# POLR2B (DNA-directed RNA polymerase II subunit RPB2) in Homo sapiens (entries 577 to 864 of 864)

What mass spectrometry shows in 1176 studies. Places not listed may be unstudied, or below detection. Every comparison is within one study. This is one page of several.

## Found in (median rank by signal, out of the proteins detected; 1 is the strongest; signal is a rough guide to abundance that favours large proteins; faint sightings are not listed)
  circulating osteoprogenitor cells — #1600 of 2900 (1 study)
  vertebra — #2200 of 5700 (1 study)
  prostate cancer organoids — #2500 of 7100 (1 study)
  EBC-1 cells — #2500 of 7100 (1 study)
  myoblasts (Homo sapiens with Zika virus) — #1700 of 3300 (1 study)
  thoracic aorta — #2400 of 6800 (1 study)
  SK-BR-3 cells — #2200 of 5600 (3 studies, 580 to 2800)
  blood neutrophils — #1900 of 3900 (8 studies, middle half 1600 to 2300)
  lung — #1900 of 4000 (8 studies, middle half 1600 to 2100)
  stem cell-derived islets — #2000 of 4700 (1 study)
  colorectal tumor — #2300 of 6100 (3 studies, 550 to 3400)
  colon — #2000 of 4400 (5 studies, 1100 to 3300)
  BeWo b30 cells — #1900 of 4000 (1 study)
  skin — #2100 of 4700 (5 studies, 1300 to 3000)
  dermal fibroblasts — #2300 of 5800 (7 studies, 1700 to 3200)
  PL45 cells — #1500 of 2500 (1 study)
  kidney — #2000 of 4200 (4 studies, 1600 to 2200)
  honeycomb cyst airway — #1800 of 3500 (1 study)
  transplanted colon organoids — #2100 of 4700 (1 study)
  liver metastasis — #2600 of 7000 (1 study)
  monocytes (Homo sapiens with Zika virus) — #1600 of 2800 (1 study)
  MNT-1 cells — #2300 of 5800 (2 studies, 1400 to 3300)
  UMRC-2 cells — #1500 of 2400 (1 study)
  keratinocytes — #2000 of 4100 (6 studies, 1200 to 2100)
  SU-DIPGXIII cells — #1600 of 2600 (1 study)
  ileum — #1900 of 3500 (1 study)
  bone marrow leukemic blasts — #1500 of 2200 (1 study)
  NCI-H292 cells — #1400 of 2000 (1 study)
  right atrium — #2300 of 5200 (2 studies, 1900 to 2700)
  stem cell-derived cardiomyocyte aggregates — #2000 of 4000 (1 study)
  urinary bladder — #2100 of 4600 (1 study)
  skin organoid epidermis — #2700 of 7100 (1 study)
  colon cancer cells — #2500 of 6100 (1 study)
  mature monocyte-derived dendritic cells (Homo sapiens with human herpesvirus 1) — #1900 of 3800 (1 study)
  THP-1 cells (Homo sapiens with Mycobacterium marinum) — #1800 of 3100 (1 study)
  SK-N-SH cells — #1800 of 3300 (1 study)
  SNU-387 cells — #2500 of 6300 (2 studies, 2100 to 2900)
  C3A cells — #1900 of 3400 (1 study)
  3D bone model — #1800 of 3300 (1 study)
  umbilical cord blood — #1500 of 2200 (1 study)
  NUGC cells — #1500 of 2200 (1 study)
  iPSC-derived astrocytes — #2700 of 6800 (4 studies, 2300 to 3000)
  SUIT-2 cells — #1600 of 2500 (1 study)
  SK-N-SH cells (Homo sapiens with Japanese encephalitis virus) — #1800 of 3200 (1 study)
  bronchial epithelial cells — #2200 of 4600 (2 studies, 1800 to 2600)
  meibomian gland carcinoma cells — #2000 of 3800 (1 study)
  HEK293A cells — #2200 of 4400 (1 study)
  small airway — #1700 of 2600 (1 study)
  intrahepatic cholangiocarcinoma cell lines — #1700 of 2700 (1 study)
  skeletal muscle fibers — #1800 of 2800 (2 studies, 1500 to 2000)
  SK-N-SH cells (Homo sapiens with West Nile virus) — #1900 of 3200 (1 study)
  DU145 cells — #2600 of 6200 (2 studies, 2400 to 2900)
  endometrium — #2100 of 4000 (1 study)
  hepatocytes — #2400 of 5100 (3 studies, 1800 to 2500)
  neutrophils — #1900 of 3100 (4 studies, 950 to 2200)
  coronary artery endothelial cells — #2100 of 3900 (4 studies, 1500 to 3200)
  dentate gyrus — #2400 of 4900 (1 study)
  imBMEP-A cells — #2000 of 3500 (1 study)
  colorectal adenoma — #2500 of 5200 (2 studies, 1700 to 3200)
  dental pulp stem cells — #2300 of 4400 (1 study)
  left ventricle — #2700 of 6200 (3 studies, 230 to 3100)
  bronchial epithelial cells (Homo sapiens with Severe acute respiratory syndrome-related coronavirus) — #2500 of 5400 (1 study)
  HEK293T cells (Homo sapiens with Severe acute respiratory syndrome coronavirus 2) — #2500 of 5200 (1 study)
  Hs 766T cells — #1800 of 2700 (1 study)
  adipose-derived stem cells — #1900 of 3100 (1 study)
  Huh7 xenograft tumor (Homo sapiens with Mus musculus) — #2300 of 4400 (1 study)
  sperm — #2900 of 6800 (2 studies, 1500 to 4300)
  colon goblet cells — #2900 of 6800 (1 study)
  glioblastoma tumor — #2000 of 3100 (1 study)
  iPSC-derived macrophages — #2600 of 5300 (3 studies, 2000 to 3000)
  pancreatic tumor epithelium — #2000 of 3200 (1 study)
  coronary artery smooth muscle cells — #2200 of 3600 (2 studies, 2100 to 2300)
  SQ20B cells — #2000 of 3200 (1 study)
  granulosa cells — #2600 of 5200 (2 studies, 2500 to 2700)
  myotubes — #2100 of 3500 (2 studies, 990 to 3300)
  primary hepatocytes — #2700 of 5400 (2 studies, 2400 to 2900)
  HFF-1 cells (Homo sapiens with Monkeypox virus) — #2000 of 3000 (1 study)
  adrenal gland — #3000 of 6900 (2 studies, 2900 to 3200)
  bronchial epithelial cells (Homo sapiens with Severe acute respiratory syndrome coronavirus 2) — #2700 of 5400 (1 study)
  heart left ventricle — #3000 of 6800 (2 studies, 2500 to 3600)
  placental villi — #2100 of 3200 (1 study)
  H1975 cells — #2000 of 3000 (1 study)
  left atrium — #2700 of 5300 (1 study)
  cultured adipocytes — #2900 of 6000 (1 study)
  epidermis of skin equivalent — #2300 of 3700 (1 study)
  JSQ-3 cells — #2300 of 3300 (1 study)
  MDA-MB-415 cells — #2500 of 4000 (1 study)
  mature monocyte-derived dendritic cells — #2400 of 3800 (1 study)
  HMEC-1 cells — #2300 of 3300 (1 study)
  monocyte-derived mature dendritic cells (Homo sapiens with Human alphaherpesvirus 1) — #2500 of 3900 (1 study)
  bone marrow mesenchymal progenitor cells — #2300 of 3500 (1 study)
  jejunal enteroids — #3300 of 6700 (1 study)
  germinal vesicle oocytes — #3200 of 6000 (1 study)
  aortic smooth muscle cells — #3000 of 5300 (1 study)
  anterior lens capsule — #3000 of 5500 (1 study)
  iPSC-derived midbrain dopaminergic neurons — #3400 of 6800 (2 studies, 3300 to 3500)
  cerebellum — #2500 of 3800 (1 study)
  high-grade glioma — #2800 of 4600 (1 study)
  liver — #3000 of 5100 (11 studies, middle half 2400 to 3100)
  monocyte-derived mature dendritic cells — #2600 of 3900 (1 study)
  subcutaneous adipose tissue — #2600 of 3900 (3 studies, 1300 to 3600)
  intestinal epithelial cell monolayers — #3100 of 5500 (1 study)
  HCC1937 cells — #2700 of 4100 (1 study)
  IMR-90 cells — #3700 of 7500 (1 study)
  mature monocyte-derived dendritic cells (Homo sapiens with human herpesvirus 2) — #2700 of 3800 (1 study)
  monocyte-derived mature dendritic cells (Homo sapiens with Human alphaherpesvirus 2) — #2700 of 3800 (1 study)
  carotid atherosclerotic plaque — #2900 of 4400 (1 study)
  entorhinal cortex — #3100 of 4800 (1 study)
  2-cell embryo — #3500 of 6100 (1 study)
  intestinal organoid monolayers (Homo sapiens with microbial community) — #3600 of 6300 (1 study)
  jejunal enterocytes — #3600 of 6200 (1 study)
  skeletal muscle — #3100 of 4600 (2 studies, 2900 to 3400)
  jejunal mucosa — #3700 of 6400 (1 study)
  myocardium — #3800 of 6000 (1 study)
  blastocyst — #3800 of 5800 (1 study)
  cerebral cortex — #3700 of 5500 (1 study)

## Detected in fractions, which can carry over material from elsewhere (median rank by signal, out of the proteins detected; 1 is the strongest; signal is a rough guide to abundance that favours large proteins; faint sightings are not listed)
  HEK293 cells, chromatin — #190 of 4500 (1 study)
  Huh7 cells, nucleus — #210 of 4200 (1 study)
  keratinocytes, integrin adhesion complexes — #130 of 1500 (1 study)
  RPE1 cells, DNA-protein cross-links — #170 of 2200 (1 study)
  RPE1 cells, chromatin — #260 of 4600 (1 study)
  K562 cells, NP-40-soluble fraction — #310 of 5400 (1 study)
  fibroblasts, nucleus — #380 of 6600 (1 study)
  fibroblasts, nucleus (Homo sapiens with Murine respirovirus) — #390 of 6600 (1 study)
  DiFi cells, extracellular nanoparticles — #250 of 1300 (1 study)
  HEK293F cells, nucleus — #540 of 5100 (1 study)
  U2OS cells, chromatin — #460 of 3600 (2 studies, 360 to 550)
  HL-60 cells, nucleus — #290 of 1300 (1 study)
  RPE-1 cells, cell-derived extracellular matrix — #280 of 1200 (1 study)
  H1299 cells, nuclear inclusions — #480 of 3300 (1 study)
  rhabdomyosarcoma cells, membranes — #580 of 4500 (1 study)
  KBM-7 cells, chromatin — #500 of 3200 (1 study)
  HEK293 cells, Sarkosyl-soluble fraction — #520 of 3300 (1 study)
  AMO-1 cells, cell surface — #460 of 2600 (1 study)
  kidney organoids, extracellular matrix — #550 of 3500 (1 study)
  fibroblasts, cytosol (Homo sapiens with Murine respirovirus) — #730 of 5900 (1 study)
  ARH-77 cells, cell surface — #480 of 2500 (1 study)
  fibroblasts, cytosol — #750 of 6100 (1 study)
  HEK293 cells, cytosol — #600 of 3500 (1 study)
  HEK293T cells, extracellular vesicles — #480 of 2100 (2 studies)
  MIA PaCa-2 cells, membranes — #550 of 2300 (1 study)
  foreskin fibroblasts, nucleus — #770 of 4500 (1 study)
  U2OS cells, nucleus — #670 of 3100 (1 study)
  iPSC-derived cortical neurons, insoluble fraction — #760 of 3200 (1 study)
  kidney organoids, cellular fraction — #880 of 4100 (1 study)
  engineered vascular tissue, ECM-enriched extract (guanidine) — #1200 of 7800 (1 study)
  metastatic melanoma tissue, extracellular vesicles — #1100 of 6000 (1 study)
  angular gyrus, sarkosyl-insoluble fraction — #1200 of 7500 (1 study)
  BEL-1 cells, cell surface — #680 of 2300 (1 study)
  HCT116 cells, nucleus — #840 of 3500 (3 studies, 600 to 920)
  RPMI 8226 cells, cell surface — #840 of 3400 (1 study)
  Jurkat cells, extracellular vesicles — #890 of 3600 (1 study)
  HEK293 cells, nucleoplasm — #900 of 3700 (2 studies, 740 to 1100)
  L363 cells, cell surface — #830 of 3000 (1 study)
  BLaER1 cells, chromatin — #1100 of 4800 (1 study)
  HEK293T cells, microsomes — #1200 of 6400 (1 study)
  U2OS cells, microtubule-enriched residue — #840 of 2800 (1 study)
  MDA-MB-231 cells, nucleus — #1100 of 4600 (1 study)
  HEK293T cells, REEP5-positive ER membrane vesicles — #990 of 3700 (1 study)
  iPSC-derived cardiac fibroblast matrix, decellularized extracellular matrix — #1200 of 5700 (1 study)
  SU-DHL-5 cells, chromatin — #970 of 3400 (1 study)
  Huh7 cells, cytoplasm — #1300 of 5700 (1 study)
  LAPC-4 cells, extracellular vesicles — #1300 of 5600 (1 study)
  fibroblasts, organelles — #1400 of 6700 (1 study)
  naive pluripotent stem cells, chromatin — #1400 of 5600 (1 study)
  cerebral cortex, microvessels — #1500 of 6100 (1 study)
  fibroblasts, organelles (Homo sapiens with Murine respirovirus) — #1600 of 6700 (1 study)
  IMR-90 cells, insoluble fraction — #1800 of 7300 (1 study)
  HBEC34-KT cells, culture medium — #1500 of 5000 (1 study)
  glioblastoma cells, mitochondria-associated membranes — #2200 of 7500 (1 study)

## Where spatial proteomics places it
  nucleus — U2OS cells, HEK293 cells, THP-1 cells, iNeurons

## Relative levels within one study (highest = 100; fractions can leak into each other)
  ECRF24 cells 100, Caki-1 cells 84, ACHN cells 64, A-498 cells 64, down to Caki-2 cells 50
  2102Ep cells 100, embryonic stem cells 88, foreskin fibroblasts 33
  induced pluripotent stem cells 100, iPSC-derived endothelial cells 38, HUVEC 30
  stromal vascular fraction 100, white adipose tissue 46, adipocytes 26
  A431 cells 100, SK-MEL-2 cells 74, Jurkat cells 72, SK-MEL-147 cells 71, down to BLM cells 50
  PANC-1 cells 100, SW1990 cells 95, HPAC cells 78, Panc 10.05 cells 75, down to MIA PaCa-2 cells 51
  fractions of MDA-MB-231 cells: small extracellular vesicles 100, blebbisomes 35, large extracellular vesicles 35, motile vesicles 29

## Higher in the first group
  extracellular vesicles isolated from the interstitium of human colon tissue; colon tumour vs non-tumour mucosa: 1.7× (n=10)
  mitochondria isolated from human HEK293 cells; MG132 vs untreated, in wild type: 1.9× (n=3)
  human HEK293T cells; MG132 vs DMSO in complete medium: 1.9× (n=4)
  human HEK293T cells; MG132 vs DMSO in cysteine-free medium: 2.2× (n=4)
  human HEK293T cells; MLN4924 vs DMSO in cysteine-free medium: 1.8× (n=4)
  hepatic progenitor cells (day 9 of differentiation) derived from human embryonic stem cells; HNF4A DNA-binding domain deletion vs wild type, at day 9: 1.6× (n=4)
  human induced pluripotent stem cells 201B7 vs human dermal fibroblasts HDF1388 in culture; iPSC 201B7 vs parental dermal fibroblasts: 1.5× (n=3)
  small extracellular vesicles from the supernatant of human iPSC-derived astrocytes; JC polyomavirus infection (day 14) vs mock infection: 2× (n=4)
  small extracellular vesicles from the supernatant of human iPSC-derived astrocytes; JC polyomavirus infection (day 21) vs mock infection: 3.1× (n=4)
  small extracellular vesicles from the supernatant of human iPSC-derived astrocytes; JC polyomavirus infection (day 28) vs mock infection: 2.4× (n=4)
  liver tissue from patients with hepatocellular carcinoma; hepatocellular carcinoma tumor vs adjacent non-tumor tissue: 2.3× (n=124)
  human SH-SY5Y neuroblastoma cells; retinoic acid in 3% FBS for 6 days vs undifferentiated: 1.5× (n=3)
  full-thickness skin biopsies from leg wounds of healthy older adults; 2 days after wounding vs 1 day after wounding: 1.5× (n=14)
  chromatin fraction of human U2OS cells; H2O2 (20 min) vs untreated: 1.7× (n=4)

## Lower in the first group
  human 22Rv1 prostate cancer cells; PeS-9 (4 µM, 48 h) vs DMSO vehicle: 1.7× (n=3)
  human A375 melanoma cells; 6-thioguanine vs untreated, in parental cells: 2.1× (n=3, technical repeats)
  human A549-ACE2 cells; SARS-CoV-2 infection (24 h) vs mock: 1.5× (n=4)
  primary B cells isolated from human peripheral blood and cultured; EBV infection (7 days) vs uninfected: 1.3× (n=3)
  primary B cells isolated from human peripheral blood and cultured; EBV infection (14 days) vs uninfected: 1.4× (n=3)
  primary B cells isolated from human peripheral blood and cultured; EBV infection (28 days) vs uninfected: 1.5× (n=3)
  brain organoids derived from human induced pluripotent stem cells; prototypic OROV BeAn infection vs mock: 3.9× (n=3)
  brain organoids derived from human induced pluripotent stem cells; novel reassortant OROV infection vs mock: 3.4× (n=3)
  human BT-549 breast cancer cells vs human MCF-10A breast epithelial cells; BT-549 triple-negative breast cancer cells vs non-tumorigenic MCF-10A cells: 1.8× (n=9)
  human cerebral organoids derived from stem cells; day 70 vs day 0 of differentiation: 1.4× (n=4)
  human cerebral organoids derived from stem cells; day 120 vs day 0 of differentiation: 1.5× (n=4)
  10-week cortical organoids differentiated from human induced pluripotent stem cells vs human induced pluripotent stem cells (UCLiOO017-A-1 line); cortical organoids (IDMA medium) vs undifferentiated iPSCs: 1.6× (n=3)
  10-week cortical organoids differentiated from human induced pluripotent stem cells vs human induced pluripotent stem cells (UCLiOO017-A-1 line); cortical organoids (BrainPhys medium) vs undifferentiated iPSCs: 2.6× (n=3)
  human CRL-1620 brain cancer cells; Plasmax vs DMEM culture medium: quantified only in DMEM (n=3)
  conditioned medium of human DiFi colorectal cancer cells; 3D bioreactor vs 2D plate culture, exomeres: 13× (n=3)
  human hematopoietic stem cells cultured ex vivo; day 11 vs day 7 of culture: 2× (n=4)
  human induced pluripotent stem cells undergoing hepatogenic differentiation; day 12 of hepatogenic differentiation vs day 0 undifferentiated: 2.3× (n=4)
  human induced pluripotent stem cells undergoing hepatogenic differentiation; day 12 of HC3X differentiation vs day 0 undifferentiated: 2.7× (n=4)
  human induced pluripotent stem cells undergoing hepatogenic differentiation; day 20 of HC3X differentiation vs day 0 undifferentiated: 2.8× (n=4)
  hepatic progenitor cells (day 9 of differentiation) derived from human embryonic stem cells; HNF4A SUMO consensus motif mutant (K365R, D367A) vs wild type, at day 9: 6× (n=4)
  human HFFF-TERT telomerase-immortalised foreskin fibroblasts; MVA infection (12 h) vs mock-infected: 1.4× (n=2)
  human HFFF-TERT telomerase-immortalised foreskin fibroblasts; MVA infection (18 h) vs mock-infected: 1.5× (n=2)
  human hTERT RPE-1 retinal pigment epithelial cells; ionizing radiation-induced senescence vs proliferating cells: 1.8× (n=4)
  human Huh7.5 hepatoma cells transduced with lentivirus; Zika virus infection vs mock, in empty-vector control cells: 3.2× (n=4)
  human imBMEP-A immortalized bone marrow erythroid progenitor cells; day 7 vs day 0 of differentiation: 5× (n=8)
  induced hepatocytes differentiated from human iPSCs in culture vs human induced pluripotent stem cells; induced hepatocytes vs iPSCs, both control: 1.7× (n=5)
  human hiPSC-derived Ngn2-induced neurons vs human hiPSCs; Ngn2-induced neurons (18 days) vs hiPSCs: 2.5× (n=2)
  human iPSC-derived NGN2-induced glial-free excitatory neurons (igNeurons) differentiated from iPSCs; 9 days of differentiation vs undifferentiated iPSCs: 2.1× (n=3)
  human iPSC-derived NGN2-induced glial-free excitatory neurons (igNeurons) differentiated from iPSCs; day 40 neurons vs undifferentiated iPSCs: 4.2× (n=3)
  human iPSC-derived cells carrying doxycycline-inducible NGN2, cultured feeder-free; day 7 of neuronal induction vs undifferentiated iPSCs: 1.5× (n=3)
  human iPSC-derived cells carrying doxycycline-inducible NGN2, cultured feeder-free; day 14 of neuronal induction vs undifferentiated iPSCs: 1.6× (n=3)
  human iPSC-derived cardiomyocytes; day 60 vs day 5 of maturation, wild type: 3.2× (n=3)
  human iPSC-derived cardiomyocytes; day 60 vs day 5 of maturation, cTnC D65A mutant: 2.1× (n=3)
  human iPSC-derived endothelial cells vs human induced pluripotent stem cells; iPSC-derived endothelial cells (day 21) vs undifferentiated iPSCs: 2.5× (n=3)
  human KOLF2.1J iPSCs differentiated into neurons in culture; day 14 of neuronal differentiation vs undifferentiated iPSCs: 1.7× (n=5)
  human KOLF2.1J iPSCs differentiated into neurons in culture; day 21 of neuronal differentiation vs undifferentiated iPSCs: 1.8× (n=5)
  human KOLF2.1J iPSCs differentiated into neurons in culture; day 28 of neuronal differentiation vs undifferentiated iPSCs: 2.2× (n=5)
  human iPSC-derived (KOLF2.1J) neurons differentiated for 21 days; HSV-1 (MOI 0.1, 5 days) vs mock infection: 1.6× (n=3)
  human Ff-I01 iPSCs differentiated into hepatocyte-like cells in 2D culture; day 13 of differentiation vs day 0 iPSCs: 1.4× (n=3)
  human Ff-I01 iPSCs differentiated into hepatocyte-like cells in 2D culture; day 17 of differentiation vs day 0 iPSCs: 1.9× (n=2)
  human Ff-I01 iPSCs differentiated into hepatocyte-like cells in 2D culture; day 21 of differentiation vs day 0 iPSCs: 2× (n=3)
  lysosomes isolated by Lyso-IP from human K562 CRISPRi cells (total lysosomal extract); MYLIP knockdown vs non-targeting control: 1.4× (n=3)
  lysosomes isolated by Lyso-IP from human K562 CRISPRi cells (total lysosomal extract); ATP6V1E1 knockdown vs non-targeting control: 1.6× (n=3)
  immortalized human KM155C25 skeletal muscle satellite cells; differentiation day 4 (96 h) vs proliferating myoblasts (day -1): 1.4× (n=3)
  human LNCaP cells; compound T (48 h) vs DMSO: 1.8× (n=3)
  monocyte-derived myeloid cells from healthy human blood donors vs monocytes from healthy human blood donors; M1 macrophages vs monocytes: 1.6× (n=3)
  human MCF7 breast cancer cells; STARD7 shRNA knockdown vs control shRNA: 1.7× (n=3)
  human MCF7 breast cancer cells; tamoxifen-resistant (TAMR) vs parental, both serum-starved and unstimulated: 1.5× (n=3)
  human MDA-MB-231 breast cancer cells; palbociclib (7 days) vs DMSO, in serum-containing medium: 1.5× (n=2)
  human MDA-MB-231 breast cancer cells; palbociclib (7 days) vs DMSO, serum-free medium for the last 24 h: 1.4× (n=3)
  human MDA-MB-231 breast cancer cells; Melbourne Medium vs conventional DMEM, both in 2D culture: 1.8× (n=4)
  WHO grade I meningioma tumour tissue from patients; formalin-fixed paraffin-embedded vs fresh frozen preservation: 1.5× (n=8)
  human PC3 cells; compound T (48 h) vs DMSO: 1.6× (n=3)
  human ReNcell neural stem cells differentiated into neurons; day 18 vs day 0 of neuronal induction, 2D culture: 1.4× (n=2)
  DNA-cross-linked proteins purified (PxP) from human RPE1 cells; 6 h recovery vs no recovery after 1.75 mM formaldehyde, wild type: 5.9× (n=3)
  in vitro differentiated human SGBS adipocytes; 10 µM TBBPA vs DMSO (8 days): 1.8× (n=4)
  human THP-1 cells; Semliki Forest virus infection vs mock: 1.5× (n=4)
  human THP-1 macrophages; OPE mixture 1:20,000 vs vehicle: 1.6× (n=3)
  tissue-engineered human veins; reconditioning with whole blood vs decellularized: 1.3× (n=15)
  human WI-38 fibroblast cells; aging vs control: 2.2×

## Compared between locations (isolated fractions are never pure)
  Homo sapiens; embryonal carcinoma cells vs foreskin fibroblasts: 3.2× higher (n=3)
  Homo sapiens; primary adipocytes vs stromal vascular fraction: 3.1× lower (n=7)
  archival FFPE triple-negative breast cancer tissue, laser-microdissected cellular neighborhoods; immune-enriched vs tumor-enriched cellular neighborhood: 1.6× lower (n=4)
  Homo sapiens CD4+ T cells; nucleus vs cytosol, resting cells: 3.8× higher (n=3)
  cortical brain tissue of healthy adult humans; isolated cerebral vessels vs bulk cortical tissue: 5.3× higher (n=4)
  Homo sapiens cultured cells; nucleus vs cytoplasm in mock-infected cells: 9.1× higher (n=4)
  conditioned medium of human DiFi colorectal cancer cells; supermeres vs extracellular vesicle pellet, 2D culture: quantified only in EV pellet 2D (n=3)
  conditioned medium of human DiFi colorectal cancer cells; exomeres vs extracellular vesicle pellet, 3D culture: 7.5× lower (n=3)
  conditioned medium of human DiFi colorectal cancer cells; supermeres vs extracellular vesicle pellet, 3D culture: quantified only in EV pellet 3D (n=3)
  Homo sapiens; embryonic stem cells vs foreskin fibroblasts: 2.6× higher (n=3)
  Homo sapiens; fibroblasts vs iPSCs: 1.4× lower (n=3)
  Homo sapiens; foreskin fibroblasts vs H9 embryonic stem cells: 1.3× lower (n=3)
  Homo sapiens; foreskin fibroblasts vs HS980 embryonic stem cells: 1.4× lower (n=3)
  Homo sapiens foreskin fibroblasts; nuclear vs cytoplasmic fraction, mock-infected: 6.6× higher (n=3)
  Homo sapiens HEK293F cells; nuclear fraction vs cytoplasmic fraction: 7.2× higher (n=4)
  Homo sapiens; HUVECs vs iPSCs: 2.9× lower (n=3)
  Homo sapiens iPSC-derived cortical neurons; neurites vs somata, wild-type ZNF804A: 1.9× lower (n=5)
  Homo sapiens; liver sinusoidal endothelial cells vs hepatocytes: 1.9× higher (n=3)
  extracellular vesicles from human MDA-MB-231 breast cancer cells; MoVes vs small EVs: 3.2× lower (n=3)
  human neural stem cells; nucleus vs whole cell input: 1.8× higher (n=4)
  human neural stem cells; nucleus vs cytosol: 1.8× higher (n=4)
  human SW620 colorectal cancer cells; small membrane-bound remnants vs cell lysate: 1.5× lower (n=3)
  Homo sapiens; visceral vs subcutaneous adipose tissue: 1.7× lower (n=32)
  Homo sapiens; whole adipose tissue vs stromal vascular fraction: 2.1× lower (n=7)

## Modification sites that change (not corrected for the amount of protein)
  K934 ubiquitination (GlyGly-Lys) (P30876): human A549-ACE2 cells; SARS-CoV-2 infection (24 h) vs mock: quantified only in SARS-CoV-2 24 h (n=4)
  S75 phosphorylation (P30876): human PANC-1 pancreatic carcinoma cells; vvDD-IL2 vaccinia virus infection vs mock: 1.6× higher (n=4)
  T204 phosphorylation (P30876): human BT-474 cells; 10% serum (10 min) vs untreated: 610× higher (n=4)
  Y736 phosphotyrosine (P30876): human TMD8 lymphoma cells expressing BTK; BTK L528W vs wild-type BTK, both DMSO-treated: 1.8× lower (n=2)
  Y736 phosphotyrosine (P30876): human TMD8 lymphoma cells expressing BTK; pirtobrutinib vs DMSO in wild-type BTK cells: 2.5× lower (n=2)
  Y845 tyrosine phosphorylation (P30876): human DOHH2 B-cell lymphoma cells; CSK inhibitor (15 min) vs DMSO: 1.7× lower (n=3)
  Y845 tyrosine phosphorylation (P30876): human DOHH2 B-cell lymphoma cells; CSK inhibitor (120 min) vs DMSO: 2.4× lower (n=3)
  Y845 phosphotyrosine (P30876): human TMD8 lymphoma cells expressing BTK; pirtobrutinib vs DMSO in wild-type BTK cells: 1.7× lower (n=2)
  Y845 phosphotyrosine (P30876): human TMD8 lymphoma cells expressing BTK; pirtobrutinib vs DMSO in BTK L528W cells: 1.5× lower (n=3)
  Y845 tyrosine phosphorylation (P30876): human TMD8 B-cell lymphoma cells expressing analog-sensitive CSK-T266G; 3-IB-PP1 (120 min) vs DMSO: 1.5× lower (n=2)
  Y92 phosphotyrosine (P30876): human TMD8 lymphoma cells expressing BTK; BTK L528W vs wild-type BTK, both DMSO-treated: 1.4× lower (n=2)
  Y92 phosphotyrosine (P30876): human TMD8 lymphoma cells expressing BTK; pirtobrutinib vs DMSO in wild-type BTK cells: 1.7× lower (n=2)